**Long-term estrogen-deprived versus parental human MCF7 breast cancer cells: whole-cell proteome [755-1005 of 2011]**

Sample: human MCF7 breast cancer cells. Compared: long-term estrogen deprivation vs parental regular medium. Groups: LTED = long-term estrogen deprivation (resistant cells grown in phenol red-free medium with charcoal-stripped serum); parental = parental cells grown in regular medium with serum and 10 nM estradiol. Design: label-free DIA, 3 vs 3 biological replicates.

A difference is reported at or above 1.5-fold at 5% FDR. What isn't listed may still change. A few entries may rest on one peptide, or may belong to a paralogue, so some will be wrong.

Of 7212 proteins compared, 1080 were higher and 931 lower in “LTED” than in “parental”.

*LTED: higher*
• PRKAR2B, cAMP-dependent protein kinase type II-beta regulatory subunit; 2.3-fold, 3/3 agree, q=0.0003
• DNHD1, Dynein heavy chain domain-containing protein 1; 2.3-fold, 3/3 agree, q=0.0001
• KIF13B, Kinesin-like protein KIF13B; 2.3-fold, 3/3 agree, q=0.0007
• WHR1, Winged helix repair factor 1; 2.3-fold, 3/3 agree, q=0.005
• EOLA1/EOLA2, Protein EOLA1; 2.3-fold, 3/3 agree, q=0.002
• BZW2, eIF5-mimic protein 1; 2.3-fold, 3/3 agree, q=0.0001
• TMUB2, Transmembrane and ubiquitin-like domain-containing protein 2; 2.3-fold, 3/3 agree, q=0.002
• WDR37, WD repeat-containing protein 37; 2.3-fold, 3/3 agree, q=9e-05
• FCSK, L-fucose kinase; 2.3-fold, 3/3 agree, q=0.0003
• MAPKAP1, Target of rapamycin complex 2 subunit MAPKAP1; 2.3-fold, 3/3 agree, q=0.008
• PTPRJ, Receptor-type tyrosine-protein phosphatase eta; 2.3-fold, 3/3 agree, q=0.003
• ARHGAP5, Rho GTPase-activating protein 5; 2.3-fold, 3/3 agree, q=0.0001
• KLHDC2, Kelch domain-containing protein 2; 2.3-fold, 3/3 agree, q=0.0006
• ZNF362, Zinc finger protein 362; 2.3-fold, 3/3 agree, q=0.04
• ARVCF, Splicing regulator ARVCF; 2.3-fold, 3/3 agree, q=0.0007
• SMPD1, Sphingomyelin phosphodiesterase; 2.3-fold, 3/3 agree, q=0.006
• MSI1, RNA-binding protein Musashi homolog 1; 2.3-fold, 3/3 agree, q=0.0003
• MTHFR, Methylenetetrahydrofolate reductase (NADPH); 2.3-fold, 3/3 agree, q=0.009
• MBOAT7, Membrane-bound acylglycerophosphatidylinositol O-acyltransferase MBOAT7; 2.3-fold, 3/3 agree, q=0.001
• MPI, Mannose-6-phosphate isomerase; 2.3-fold, 3/3 agree, q=0.0004
• ABHD4, (Lyso)-N-acylphosphatidylethanolamine lipase; 2.3-fold, 3/3 agree, q=0.006
• BBS2, BBSome complex member BBS2; 2.3-fold, 3/3 agree, q=0.008
• SUOX, Sulfite oxidase, mitochondrial; 2.2-fold, 3/3 agree, q=0.001
• NRAS, GTPase NRas; 2.2-fold, 3/3 agree, q=0.0003
• SQLE, Squalene monooxygenase; 2.2-fold, 3/3 agree, q=7e-05
• PRKAA1, 5'-AMP-activated protein kinase catalytic subunit alpha-1; 2.2-fold, 3/3 agree, q=3e-05
• TSPAN13, Tetraspanin-13; 2.2-fold, 3/3 agree, q=0.0002
• MON1B, Vacuolar fusion protein MON1 homolog B; 2.2-fold, 3/3 agree, q=0.0003
• ING1, Inhibitor of growth protein 1; 2.2-fold, 3/3 agree, q=0.0007
• PPP3CA, Protein phosphatase 3 catalytic subunit alpha; 2.2-fold, 3/3 agree, q=7e-05
• GNPNAT1, Glucosamine 6-phosphate N-acetyltransferase; 2.2-fold, 3/3 agree, q=0.0002
• ASNS, Asparagine synthetase [glutamine-hydrolyzing]; 2.2-fold, 3/3 agree, q=0.03
• SIVA1, Apoptosis regulatory protein Siva; 2.2-fold, 3/3 agree, q=0.0004
• TUBA4A, Tubulin alpha-4A chain; 2.2-fold, 3/3 agree, q=0.002
• LRCH4, Leucine-rich repeat and calponin homology domain-containing protein 4; 2.2-fold, 3/3 agree, q=0.0003
• SVIL, Supervillin; 2.2-fold, 3/3 agree, q=0.0003
• RMDN1, Regulator of microtubule dynamics protein 1; 2.2-fold, 3/3 agree, q=3e-05
• MOSPD1, Motile sperm domain-containing protein 1; 2.2-fold, 3/3 agree, q=0.002
• GSTCD, Glutathione S-transferase C-terminal domain-containing protein; 2.2-fold, 3/3 agree, q=0.002
• CAMK1D, Calcium/calmodulin-dependent protein kinase type 1D; 2.2-fold, 3/3 agree, q=0.0007
• HEATR5A, HEAT repeat-containing protein 5A; 2.2-fold, 3/3 agree, q=0.002
• SLC9A7, Sodium/hydrogen exchanger 7; 2.2-fold, 3/3 agree, q=0.004
• SLC67A1, Solute carrier family 67 member A1; 2.2-fold, 3/3 agree, q=0.0008
• ELAPOR2, Endosome/lysosome-associated apoptosis and autophagy regulator family member 2; 2.2-fold, 3/3 agree, q=0.01
• PACS1, Phosphofurin acidic cluster sorting protein 1; 2.2-fold, 3/3 agree, q=0.0007
• WDR1, WD repeat-containing protein 1; 2.2-fold, 3/3 agree, q=5e-05
• MPV17, Mitochondrial inner membrane protein Mpv17; 2.2-fold, 3/3 agree, q=0.008
• NDRG1, Protein NDRG1; 2.2-fold, 3/3 agree, q=0.001
• MAP1S, Microtubule-associated protein 1S; 2.2-fold, 3/3 agree, q=0.0001
• FKBP8, Peptidyl-prolyl cis-trans isomerase FKBP8; 2.2-fold, 3/3 agree, q=9e-05
• PPFIBP2, Liprin-beta-2; 2.2-fold, 3/3 agree, q=0.009
• MAGED2, Melanoma-associated antigen D2; 2.2-fold, 3/3 agree, q=0.0007
• CRBN, Protein cereblon; 2.2-fold, 3/3 agree, q=0.0003
• FLOT1, Flotillin-1; 2.2-fold, 3/3 agree, q=0.002
• SYTL1, Synaptotagmin-like protein 1; 2.2-fold, 3/3 agree, q=0.0007
• FBXL16, F-box/LRR-repeat protein 16; 2.2-fold, 3/3 agree, q=0.03
• STAG2, Cohesin subunit SA-2; 2.2-fold, 3/3 agree, q=0.0003
• SIDT2, SID1 transmembrane family member 2; 2.1-fold, 3/3 agree, q=0.05
• KIF1A, Kinesin-like protein KIF1A; 2.1-fold, 3/3 agree, q=0.0003
• CRACR2B, EF-hand calcium-binding domain-containing protein 4A; 2.1-fold, 3/3 agree, q=0.03
• MVK, Mevalonate kinase; 2.1-fold, 3/3 agree, q=0.0005
• CD63, CD63 antigen; 2.1-fold, 3/3 agree, q=0.002
• PBLD, Phenazine biosynthesis-like domain-containing protein; 2.1-fold, 3/3 agree, q=0.02
• ZFYVE1, Zinc finger FYVE domain-containing protein 1; 2.1-fold, 3/3 agree, q=0.0009
• LMF2, Lipase maturation factor 2; 2.1-fold, 3/3 agree, q=0.001
• INPP4B, Inositol polyphosphate 4-phosphatase type II; 2.1-fold, 3/3 agree, q=0.0003
• CDIPT, CDP-diacylglycerol--inositol 3-phosphatidyltransferase; 2.1-fold, 3/3 agree, q=0.0007
• NAA40, N-alpha-acetyltransferase 40; 2.1-fold, 3/3 agree, q=0.006
• C11orf52, Uncharacterized protein C11orf52; 2.1-fold, 3/3 agree, q=0.007
• SLC12A9, Solute carrier family 12 member 9; 2.1-fold, 3/3 agree, q=0.002
• STXBP5, Syntaxin-binding protein 5; 2.1-fold, 3/3 agree, q=0.0004
• FADS1, Acyl-CoA (8-3)-desaturase; 2.1-fold, 3/3 agree, q=0.003
• FKBP2, Peptidyl-prolyl cis-trans isomerase FKBP2; 2.1-fold, 3/3 agree, q=0.0003
• PEX7, Peroxisomal targeting signal 2 receptor; 2.1-fold, 3/3 agree, q=0.002
• MVD, Diphosphomevalonate decarboxylase; 2.1-fold, 3/3 agree, q=0.004
• GPRC5A, Retinoic acid-induced protein 3; 2.1-fold, 3/3 agree, q=0.02
• SEC22B, Vesicle-trafficking protein SEC22b; 2.1-fold, 3/3 agree, q=0.0001
• TTC39B, Tetratricopeptide repeat protein 39B; 2.1-fold, 3/3 agree, q=0.01
• CYP51A1, Lanosterol 14-alpha demethylase; 2.1-fold, 3/3 agree, q=9e-05
• TRAPPC6B, Trafficking protein particle complex subunit 6B; 2.1-fold, 3/3 agree, q=0.0008
• FBH1, F-box DNA helicase 1; 2.1-fold, 3/3 agree, q=0.007
• LRBA, Lipopolysaccharide-responsive and beige-like anchor protein; 2.1-fold, 3/3 agree, q=0.0002
• TBC1D2, TBC1 domain family member 2A; 2.1-fold, 3/3 agree, q=0.005
• SLC35A1, CMP-sialic acid transporter; 2.1-fold, 3/3 agree, q=0.0005
• PLOD3, Multifunctional procollagen lysine hydroxylase and glycosyltransferase LH3; 2.1-fold, 3/3 agree, q=9e-05
• NSD2, Histone-lysine N-methyltransferase NSD2; 2.1-fold, 3/3 agree, q=0.001
• ENO1, Alpha-enolase; 2.1-fold, 3/3 agree, q=0.0004
• NMNAT1, Nicotinamide/nicotinic acid mononucleotide adenylyltransferase 1; 2.1-fold, 3/3 agree, q=0.001
• VPS50, Syndetin; 2.1-fold, 3/3 agree, q=0.0002
• PTGR2, Prostaglandin reductase 2; 2.1-fold, 3/3 agree, q=0.0001
• NNT, NAD(P) transhydrogenase, mitochondrial; 2.1-fold, 3/3 agree, q=0.0001
• SLC44A2, Choline transporter-like protein 2; 2.1-fold, 3/3 agree, q=0.0007
• RALB, Ras-related protein Ral-B; 2.1-fold, 3/3 agree, q=7e-05
• PTGFRN, Prostaglandin F2 receptor negative regulator; 2.1-fold, 3/3 agree, q=0.0002
• ARFGEF1, Brefeldin A-inhibited guanine nucleotide-exchange protein 1; 2.1-fold, 3/3 agree, q=0.0006
• MYO6, Unconventional myosin-VI; 2.1-fold, 3/3 agree, q=7e-05
• RIPOR1, Rho family-interacting cell polarization regulator 1; 2.1-fold, 3/3 agree, q=0.003
• NRP1, Neuropilin-1; 2.1-fold, 3/3 agree, q=0.005
• ACOT8, Acyl-coenzyme A thioesterase 8; 2.1-fold, 3/3 agree, q=0.0006
• PRKAG1, 5'-AMP-activated protein kinase subunit gamma-1; 2.1-fold, 3/3 agree, q=5e-05
• NUDT16, U8 snoRNA-decapping enzyme; 2.1-fold, 3/3 agree, q=7e-05
• GALNT10, Polypeptide N-acetylgalactosaminyltransferase 10; 2.1-fold, 3/3 agree, q=0.004
• STBD1, Starch-binding domain-containing protein 1; 2.1-fold, 3/3 agree, q=0.03
• FAM120C, Constitutive coactivator of PPAR-gamma-like protein 2; 2-fold, 3/3 agree, q=0.0002
• MANBA, Beta-mannosidase; 2-fold, 3/3 agree, q=0.004
• APMAP, Adipocyte plasma membrane-associated protein; 2-fold, 3/3 agree, q=0.0001
• WDR44, WD repeat-containing protein 44; 2-fold, 3/3 agree, q=5e-05
• ZNF512, Zinc finger protein 512; 2-fold, 3/3 agree, q=0.0009
• JOSD2, Josephin-2; 2-fold, 3/3 agree, q=0.006
• ACYP2, Acylphosphatase-2; 2-fold, 3/3 agree, q=0.0007
• TSPAN31, Tetraspanin-31; 2-fold, 3/3 agree, q=0.0007
• RAB11A, Ras-related protein Rab-11A; 2-fold, 3/3 agree, q=0.02
• CUL4B, Cullin 4B, isoform CRA_e; 2-fold, 3/3 agree, q=7e-05
• ATM, Serine-protein kinase ATM; 2-fold, 3/3 agree, q=0.007
• IDH1, Isocitrate dehydrogenase [NADP] cytoplasmic; 2-fold, 3/3 agree, q=0.0005
• NOVA1, RNA-binding protein Nova-1; 2-fold, 3/3 agree, q=0.02
• ATP11B, Phospholipid-transporting ATPase IF; 2-fold, 3/3 agree, q=0.008
• TMEM165, Putative divalent cation/proton antiporter TMEM165; 2-fold, 3/3 agree, q=0.0001
• ABCD4, Lysosomal cobalamin transporter ABCD4; 2-fold, 3/3 agree, q=0.0004
• PRKAB1, 5'-AMP-activated protein kinase subunit beta-1; 2-fold, 3/3 agree, q=0.0002
• CRYL1, Lambda-crystallin homolog; 2-fold, 3/3 agree, q=0.001
• ARHGAP18, Rho GTPase-activating protein 18; 2-fold, 3/3 agree, q=0.03
• PHLDB3, Pleckstrin homology-like domain family B member 3; 2-fold, 3/3 agree, q=0.003
• EPM2AIP1, EPM2A-interacting protein 1; 2-fold, 3/3 agree, q=0.0002
• CBX5, Chromobox protein homolog 5; 2-fold, 3/3 agree, q=0.0004
• KIF13A, Kinesin-like protein KIF13A; 2-fold, 3/3 agree, q=0.004

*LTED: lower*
• MRM3, rRNA methyltransferase 3, mitochondrial; 2-fold, 3/3 agree, q=0.0001
• NUFIP2, FMR1-interacting protein NUFIP2; 2-fold, 3/3 agree, q=0.001
• TRMT10A, tRNA methyltransferase 10 homolog A; 2-fold, 3/3 agree, q=0.002
• PPP1R12B, Protein phosphatase 1 regulatory subunit 12B; 2-fold, 3/3 agree, q=0.005
• EPS8L1, Epidermal growth factor receptor kinase substrate 8-like protein 1; 2-fold, 3/3 agree, q=0.0004
• A0A0B4J2A0, FGGY_N domain-containing protein; 2-fold, 3/3 agree, q=0.0005
• ALG11, GDP-Man:Man(3)GlcNAc(2)-PP-Dol alpha-1,2-mannosyltransferase; 2-fold, 3/3 agree, q=0.0008
• IMP4, U3 small nucleolar ribonucleoprotein protein IMP4; 2-fold, 3/3 agree, q=0.04
• MDM4, Protein Mdm4; 2-fold, 3/3 agree, q=0.04
• NAB2, NGFI-A-binding protein 2; 2-fold, 3/3 agree, q=0.0001
• ARMCX1, Armadillo repeat-containing X-linked protein 1; 2-fold, 3/3 agree, q=0.003
• MBD2, Methyl-CpG-binding domain protein 2; 2-fold, 3/3 agree, q=0.0005
• GFRA1, GDNF family receptor alpha-1; 2-fold, 3/3 agree, q=0.05
• PAPSS2, Bifunctional 3'-phosphoadenosine 5'-phosphosulfate synthase 2; 2-fold, 3/3 agree, q=0.02
• RNF138, E3 ubiquitin-protein ligase RNF138; 2-fold, 3/3 agree, q=0.006
• HMMR, Hyaluronan mediated motility receptor; 2-fold, 3/3 agree, q=0.003
• ERAP1, Endoplasmic reticulum aminopeptidase 1; 2-fold, 3/3 agree, q=0.004
• WDR41, WD repeat-containing protein 41; 2-fold, 3/3 agree, q=0.0006
• CTSC, Dipeptidyl peptidase 1; 2-fold, 3/3 agree, q=0.0005
• BLTP2, Bridge-like lipid transfer protein family member 2; 2-fold, 3/3 agree, q=0.001
• ADGRE5, Adhesion G protein-coupled receptor E5; 2-fold, 3/3 agree, q=0.01
• HPCAL1, Hippocalcin-like protein 1; 2-fold, 3/3 agree, q=0.001
• NSMCE2, E3 SUMO-protein ligase NSE2; 2-fold, 3/3 agree, q=0.0006
• PTRH1, Peptidyl-tRNA hydrolase; 2-fold, 3/3 agree, q=0.0003
• PSMB10, Proteasome subunit beta type-10; 2-fold, 3/3 agree, q=0.007
• MAVS, Mitochondrial antiviral-signaling protein; 2-fold, 3/3 agree, q=0.01
• EMG1, Ribosomal RNA small subunit methyltransferase NEP1; 2-fold, 3/3 agree, q=0.02
• RRP36, Ribosomal RNA processing protein 36 homolog; 2-fold, 3/3 agree, q=0.007
• NUMBL, Numb-like protein; 2-fold, 3/3 agree, q=0.0008
• TSPAN4, Tetraspanin-4; 2-fold, 3/3 agree, q=0.02
• DPCD, Protein DPCD; 2-fold, 3/3 agree, q=0.0002
• DDX56, Probable ATP-dependent RNA helicase DDX56; 2-fold, 3/3 agree, q=0.03
• SELENOO, Protein adenylyltransferase SelO, mitochondrial; 2-fold, 3/3 agree, q=0.001
• STOML2, Stomatin-like protein 2, mitochondrial; 2-fold, 3/3 agree, q=0.0002
• CUTC, Copper homeostasis protein cutC homolog; 2-fold, 3/3 agree, q=0.0003
• CTSD, Cathepsin D; 2-fold, 3/3 agree, q=0.001
• CDK5RAP1, Mitochondrial tRNA methylthiotransferase CDK5RAP1; 2-fold, 3/3 agree, q=0.01
• GLG1, Golgi apparatus protein 1; 1.9-fold, 3/3 agree, q=0.004
• MAP4K4, Mitogen-activated protein kinase kinase kinase kinase 4; 1.9-fold, 3/3 agree, q=0.0006
• COBL, Protein cordon-bleu; 1.9-fold, 3/3 agree, q=0.008
• SYAP1, Synapse-associated protein 1; 1.9-fold, 3/3 agree, q=0.008
• BMS1, Ribosome biogenesis protein BMS1 homolog; 1.9-fold, 3/3 agree, q=0.004
• MON1A, Vacuolar fusion protein MON1 homolog A; 1.9-fold, 3/3 agree, q=0.04
• FECH, Ferrochelatase, mitochondrial; 1.9-fold, 3/3 agree, q=0.0004
• BCL2L11, Bcl-2-like protein 11; 1.9-fold, 3/3 agree, q=0.0007
• TMX3, Protein disulfide-isomerase TMX3; 1.9-fold, 3/3 agree, q=7e-05
• TGFB1, Transforming growth factor beta-1 proprotein; 1.9-fold, 3/3 agree, q=0.005
• LPAR2, Lysophosphatidic acid receptor 2; 1.9-fold, 3/3 agree, q=0.01
• MZT2B, Mitotic-spindle organizing protein 2B; 1.9-fold, 3/3 agree, q=0.004
• ODR4, Protein odr-4 homolog; 1.9-fold, 3/3 agree, q=0.0002
• NOP53, Ribosome biogenesis protein NOP53; 1.9-fold, 3/3 agree, q=0.02
• EPHX2, Bifunctional epoxide hydrolase 2; 1.9-fold, 3/3 agree, q=0.005
• ARF3, ADP-ribosylation factor 3; 1.9-fold, 3/3 agree, q=0.05
• GNE, Bifunctional UDP-N-acetylglucosamine 2-epimerase/N-acetylmannosamine kinase; 1.9-fold, 3/3 agree, q=0.007
• CDK2AP1, Cyclin-dependent kinase 2-associated protein 1; 1.9-fold, 3/3 agree, q=0.0001
• HOMER2, Homer protein homolog 2; 1.9-fold, 3/3 agree, q=0.004
• SAMHD1, Deoxynucleoside triphosphate triphosphohydrolase SAMHD1; 1.9-fold, 3/3 agree, q=0.01
• HEXD, Hexosaminidase D; 1.9-fold, 3/3 agree, q=0.01
• UTP15, U3 small nucleolar RNA-associated protein 15 homolog; 1.9-fold, 3/3 agree, q=0.01
• FBXO44, F-box only protein 44; 1.9-fold, 3/3 agree, q=0.002
• PDLIM1, PDZ and LIM domain protein 1; 1.9-fold, 3/3 agree, q=0.02
• PPP2R1B, Serine/threonine-protein phosphatase 2A 65 kDa regulatory subunit A beta isoform; 1.9-fold, 3/3 agree, q=0.008
• PDCD11, Protein RRP5 homolog; 1.9-fold, 3/3 agree, q=0.04
• IFRD2, Interferon-related developmental regulator 2; 1.9-fold, 3/3 agree, q=0.0008
• UNC93B1, Protein unc-93 homolog B1; 1.9-fold, 3/3 agree, q=0.004
• CTBS, Di-N-acetylchitobiase; 1.9-fold, 3/3 agree, q=0.005
• ABCA12, Glucosylceramide transporter ABCA12; 1.9-fold, 3/3 agree, q=0.02
• PDRG1, p53 and DNA damage-regulated protein 1; 1.9-fold, 3/3 agree, q=0.004
• ISCU, Iron-sulfur cluster assembly enzyme ISCU; 1.9-fold, 3/3 agree, q=0.0007
• KCTD12, BTB/POZ domain-containing protein KCTD12; 1.9-fold, 3/3 agree, q=0.003
• HTRA2, Serine protease HTRA2, mitochondrial; 1.9-fold, 3/3 agree, q=0.001
• MTG2, Mitochondrial ribosome-associated GTPase 2; 1.9-fold, 3/3 agree, q=0.005
• GCA, Grancalcin; 1.9-fold, 3/3 agree, q=0.001
• TAX1BP3, Tax1-binding protein 3; 1.9-fold, 3/3 agree, q=0.0004
• MYOF, Myoferlin; 1.9-fold, 3/3 agree, q=0.001
• NHERF2, Na(+)/H(+) exchange regulatory cofactor NHE-RF2; 1.9-fold, 3/3 agree, q=0.001
• SPRYD7, SPRY domain-containing protein 7; 1.9-fold, 3/3 agree, q=0.0003
• LDAH, Lipid droplet-associated hydrolase; 1.9-fold, 3/3 agree, q=0.003
• AUP1, Lipid droplet-regulating VLDL assembly factor AUP1; 1.9-fold, 3/3 agree, q=0.002
• SLC25A30, Kidney mitochondrial carrier protein 1; 1.9-fold, 3/3 agree, q=0.001
• ELAC2, Zinc phosphodiesterase ELAC protein 2; 1.9-fold, 3/3 agree, q=0.0002
• MYORG, Myogenesis-regulating glycosidase; 1.9-fold, 3/3 agree, q=0.005
• UBQLN4, Ubiquilin-4; 1.9-fold, 3/3 agree, q=0.003
• ARK2N, Protein ARK2N; 1.9-fold, 3/3 agree, q=0.04
• NDUFAF1, Complex I intermediate-associated protein 30, mitochondrial; 1.9-fold, 3/3 agree, q=0.0004
• MAGED4, Melanoma-associated antigen D4; 1.9-fold, 3/3 agree, q=0.002
• AMDHD2, N-acetylglucosamine-6-phosphate deacetylase; 1.9-fold, 3/3 agree, q=0.0007
• ARRB2, Beta-arrestin-2; 1.9-fold, 3/3 agree, q=0.0007
• NHEJ1, Non-homologous end-joining factor 1; 1.9-fold, 3/3 agree, q=0.001
• PLBD2, Putative phospholipase B-like 2; 1.9-fold, 3/3 agree, q=0.0006
• CPT1A, Carnitine O-palmitoyltransferase 1, liver isoform; 1.9-fold, 3/3 agree, q=0.002
• PHLPP2, PH domain leucine-rich repeat-containing protein phosphatase 2; 1.9-fold, 3/3 agree, q=0.01
• NOL6, Nucleolar protein 6; 1.9-fold, 3/3 agree, q=0.01
• IFIT5, Interferon-induced protein with tetratricopeptide repeats 5; 1.9-fold, 3/3 agree, q=0.002
• ISYNA1, Inositol-3-phosphate synthase 1; 1.9-fold, 3/3 agree, q=0.002
• AKAP1, A-kinase anchor protein 1, mitochondrial; 1.9-fold, 3/3 agree, q=0.02
• PRPF18, Pre-mRNA-splicing factor 18; 1.9-fold, 3/3 agree, q=0.002
• MTCL2, Microtubule cross-linking factor 2; 1.9-fold, 3/3 agree, q=0.0006
• DHX57, Putative ATP-dependent RNA helicase DHX57; 1.9-fold, 3/3 agree, q=0.0001
• MNX1, Motor neuron and pancreas homeobox protein 1; 1.9-fold, 3/3 agree, q=0.006
• LZTS2, Leucine zipper putative tumor suppressor 2; 1.9-fold, 2/2 agree, q=0.03
• RPUSD1, RNA pseudouridylate synthase domain-containing protein 1; 1.9-fold, 3/3 agree, q=0.01
• BARGIN, Bargin; 1.9-fold, 3/3 agree, q=0.0001
• MKLN1, Muskelin; 1.9-fold, 3/3 agree, q=0.0007
• SNX30, Sorting nexin-30; 1.9-fold, 3/3 agree, q=0.0006
• PFAS, Phosphoribosylformylglycinamidine synthase; 1.9-fold, 3/3 agree, q=0.0001
• ZC3H8, Zinc finger CCCH domain-containing protein 8; 1.9-fold, 3/3 agree, q=0.002
• FDXR, NADPH:adrenodoxin oxidoreductase, mitochondrial; 1.9-fold, 3/3 agree, q=0.0001
• TMT1B, Thiol S-methyltransferase TMT1B; 1.9-fold, 3/3 agree, q=0.01
• OCLN, Occludin; 1.9-fold, 3/3 agree, q=0.004
• EVPL, Envoplakin; 1.9-fold, 3/3 agree, q=0.01
• UTP14A, U3 small nucleolar RNA-associated protein 14 homolog A; 1.9-fold, 3/3 agree, q=0.005
• OAS1, 2'-5'-oligoadenylate synthase 1; 1.9-fold, 3/3 agree, q=0.02
• PNO1, RNA-binding protein PNO1; 1.8-fold, 3/3 agree, q=0.0005
• FAM83D, Protein FAM83D; 1.8-fold, 3/3 agree, q=0.003
• RGS10, Regulator of G-protein signaling 10; 1.8-fold, 3/3 agree, q=0.0006
• POLR3K, DNA-directed RNA polymerase III subunit RPC10; 1.8-fold, 3/3 agree, q=0.002
• TFRC, Transferrin receptor protein 1; 1.8-fold, 3/3 agree, q=0.001
• TOR3A, Torsin-3A; 1.8-fold, 3/3 agree, q=0.009
• SPAG7, Sperm-associated antigen 7; 1.8-fold, 3/3 agree, q=0.0004
• CD59, CD59 glycoprotein; 1.8-fold, 3/3 agree, q=0.006
• DNAJA1, DnaJ homolog subfamily A member 1; 1.8-fold, 3/3 agree, q=0.0001
• ECD, Protein ecdysoneless homolog; 1.8-fold, 3/3 agree, q=0.0003
• HOMER3, Homer protein homolog 3; 1.8-fold, 3/3 agree, q=0.005
• EEF1G, Elongation factor 1-gamma; 1.8-fold, 3/3 agree, q=0.0001